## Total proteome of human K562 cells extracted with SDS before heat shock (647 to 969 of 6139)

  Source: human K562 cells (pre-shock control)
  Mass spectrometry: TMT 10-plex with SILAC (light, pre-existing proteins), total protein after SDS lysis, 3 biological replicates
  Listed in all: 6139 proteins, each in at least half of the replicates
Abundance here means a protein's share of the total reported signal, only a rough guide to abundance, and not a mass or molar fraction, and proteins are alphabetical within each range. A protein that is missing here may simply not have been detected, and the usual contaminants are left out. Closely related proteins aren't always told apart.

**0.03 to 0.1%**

  ABCF3
  ACADM
  ACSL3
  ACTN1
  ACTR3
  ADSL
  ADSS2
  AGL
  AHCTF1
  AK3
  AKAP9
  ALDOC
  ANLN
  AP3B1
  AQR
  ARFGAP2
  ARGLU1
  ARHGEF1
  ARPC2
  ATP6V1C1
  BAG2
  BAIAP2
  BCAT1
  BIRC6
  BLVRB
  BSG
  BYSL
  CAB39
  CALU
  CARM1
  CCDC47
  CCDC88A
  CDC27
  CDC42
  CENPF
  CEP170
  CHD1
  CIAPIN1
  CLASP1
  CLASP2
  CLINT1
  CLIP1
  CMBL
  CNDP2
  COMT
  COPG2
  CRYZ
  CS
  CSNK2A1
  CUL2
  CUL5
  DDOST
  DDX10
  DDX24
  DDX42
  DDX50
  DDX6
  DHX29
  DNAJC9
  DNM1L
  DOCK8
  DPP3
  DYNC1LI1
  EEF1B2
  EIF1AX
  EIF2A
  EIF2B1
  EIF2B3
  EIF3D
  EMC1
  EPS15
  ETFA
  EXOC1
  EXOC4
  FEN1
  FLOT1
  FXR1
  GATAD2A
  GCC2
  GIGYF2
  GNL2
  GNL3
  GOLGA2
  GOLGA3
  GOT1
  GRPEL1
  GSPT1
  GSR
  H1-2
  HMGB1
  HMGN2
  HNRNPAB
  HNRNPH1
  HP1BP3
  HSPA14
  HTATSF1
  IDE
  KDM3B
  KIF14
  KIF2A
  KIF4A
  KLC1
  KRR1
  LARP7
  LBR
  LRRC40
  LTA4H
  MAPRE2
  MAT2A
  MDC1
  MPP1
  MRTO4
  MTHFD2
  MYL12A
  NACA
  NANS
  NAPG
  NBAS
  NCKAP1
  NDC80
  NELFB
  NHERF1
  NIPBL
  NOC3L
  NOP14
  NRDC
  NSFL1C
  NUDT21
  NUFIP2
  NUP133
  NUP155
  NUP188
  OSBP
  OXCT1
  PBK
  PDLIM1
  PFKP
  PGAM1
  PKLR
  PKN1
  PKP3
  PMPCA
  PNP
  PNPT1
  POLD1
  POLR1A
  POR
  PPAN
  PPIH
  PPIL2
  PPIP5K2
  PPP5C
  PRDX2
  PRKCSH
  PRPF3
  PRPF31
  PRPF4
  PRRC2A
  PSMA3
  PSMA7
  PSMB2
  PSMB7
  PSMC4
  PSMD5
  PSME3
  PTGES3
  PTPN1
  PTPN11
  PTPN23
  PTPRC
  PUF60
  PUS7
  RAB10
  RAB14
  RAB7A
  RBBP4
  RBM12
  RBM15
  RBM17
  RBM39
  RCC1
  RDX
  RFC2
  RFC5
  ROCK1
  RPL15
  RPL21
  RPL28
  RPL30
  RPL32
  RPL35
  RPS15
  RPS16
  RPS17
  RPS19
  RPS21
  RPS25
  RRM2
  RRP1
  RRP1B
  SAE1
  SAFB2
  SART1
  SCFD1
  SDHB
  SEPT2
  SEPTIN9
  SERPINB1
  SERPINB6
  SH3GL1
  SLC3A2
  SMARCC1
  SMARCC2
  SMS
  SNRNP70
  SNX2
  SNX5
  SNX6
  SPAG5
  SRPRA
  SRSF3
  SRSF4
  SRSF6
  SRSF7
  SSBP1
  SSRP1
  STAT3
  STAU1
  SUB1
  SUCLG2
  SUPT6H
  SURF6
  TBCB
  TFIP11
  TGM2
  THOC1
  TJP1
  TNPO3
  TOMM34
  TPT1
  TRA2B
  TRIM25
  TRNT1
  TTC1
  TUBB
  TXLNA
  TXN
  TXNRD1
  UBE2K
  UBE2L3
  UFL1
  UGP2
  USP24
  USP47
  USP9X
  UTP15
  WBP11
  WDR3
  XAB2
  YBX1
  YME1L1
  YWHAH
  ZFR

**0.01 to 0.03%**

  AGPS
  ALYREF
  ANKRD17
  APEX1
  APRT
  ATP5IF1
  ATXN2
  CERT1
  CIRBP
  CLPX
  CORO1B
  CPNE3
  CPSF1
  CTR9
  DDI2
  DHX16
  DIS3
  ESYT2
  G3BP1
  HMOX2
  IPO4
  IPO9
  LASP1
  METAP2
  MORC3
  MRPS9
  NLN
  NSDHL
  NUP107
  PCBP1
  PDCD10
  PDCD5
  PDLIM5
  PITPNB
  PPIF
  PPIG
  PSMD8
  PSPC1
  RBM34
  RNF40
  RPL27
  RPL29
  RPLP2
  SARS
  SHTN1
  SLC25A13
  SLC4A1AP
  SRRM1
  SRSF9
  STXBP2
  TBCE
  TBL3
  THOC5
  THUMPD3
  TOMM40
  TRIM33
  TRRAP
  TSN
  USP39
  XRN2